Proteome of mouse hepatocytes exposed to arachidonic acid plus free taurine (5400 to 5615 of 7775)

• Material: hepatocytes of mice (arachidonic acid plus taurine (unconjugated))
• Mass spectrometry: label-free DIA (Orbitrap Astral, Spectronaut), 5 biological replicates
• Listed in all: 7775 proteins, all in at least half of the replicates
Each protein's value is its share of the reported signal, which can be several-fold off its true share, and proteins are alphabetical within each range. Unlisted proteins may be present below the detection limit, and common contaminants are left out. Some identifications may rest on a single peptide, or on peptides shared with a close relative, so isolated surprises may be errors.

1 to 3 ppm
A1bg; Actn3; Acvr1; Adgre1; Adipor2; Airim; Ak6; Akap9; Akt1; Akt1s1; Aldoc; Anapc4; Angptl8; Ankhd1; Anks1a; Ankzf1; Ano6; Apba3; Appl2; Arf2.
Arfgap3; Arhgap5; Arid5b; Arr3; Arsa; Arsg; Asrgl1; Atg16l1; Atxn7l3b; Avl9; B3galt1; Bcl7c; Becn1; Bmi1; Borcs6; Brd2; Brox; Bscl2; C1ra; C4bpa.
Ccdc43; Cd74; Cdc42bpa; Cdh5; Cdo1; Cebpzos; Cenpa; Cep170b; Cfdp1; Chic2; Chlsn; Cldn2; Clk3; Cln3; Cnot7; Coil; Commd1; Commd9; Cpped1; Crb3.
Csrp2; Ctif; Cwc25; Daxx; Depdc5; Depdc7; Dhx33; Dock1; Dock9; Dxo; Eed; Ehmt2; Eogt; Fam114a1; Fam177a1; Fam20a; Fgfr1op2; Fyb2; Gfod1; Gfod2.
Gfra1; Gm12250; Golga1; Golt1b; Gpr108; Gtf2a2; Gzf1; Hdgfl3; Hook2; Hspa12a; Ibtk; Ifrd1; Ighv1-47; Ints15; Ip6k1; Ipo11; Irf9; Isg20; Jmjd6; Jpt2.
Kti12; Lage3; Lcmt1; Lect2; Lgals3; Llph; Lmbrd1; Ly6a; Maea; Malsu1; Mapk10; Mapk14; Mcm3; Med14; Med17; Mkrn2; Mlf2; Mlkl; Mlst8; Mospd1.
Mpp7; Mta3; Mtg2; Mxra7; Naalad2; Nbn; Ndfip1; Nek9; Nfrkb; Nsmce4a; Oga; Ostm1; Parvb; Pcsk6; Pdcl3; Pdpr; Pfkfb3; Phax; Pigg; Pik3r1.
Plcg1; Pld1; Plpp1; Pnisr; Podxl; Polb; Polr1b; Polr1e; Polr2i; Ppil3; Ppp1r2; Ppp4r1; Ppp4r4; Prlr; Prorsd1; Psmf1; Pus7; Rabep1; Raf1; Rnf14.
Rpa3; Rprd1a; Rspry1; Rxra; Secisbp2; Sh3bgrl3; Sike1; Slc16a12; Slc17a5; Slc35g1; Slc37a3; Slc9a9; Slk; Smagp; Smg6; Snrnp27; Spen; Spg21; Spin1; Stxbp1.
Suco; Sun1; Syne1; Synj1; Tafa2; Tarbp2; Tbc1d22a; Tead1; Tent4b; Tgfbi; Thoc2l; Tmem50a; Tmem63a; Tmem74; Toe1; Tor3a; Trafd1; Ttc17; Ttf1; Tubgcp2.
Ubfd1; Ubr2; Usp2; Vamp2; Vezf1; Vps72; Vps8; Wdr24; Wdr37; Wdtc1; Ythdc2; Zc3h7a; Zcchc17; Zdhhc9; Znf622; Zscan26.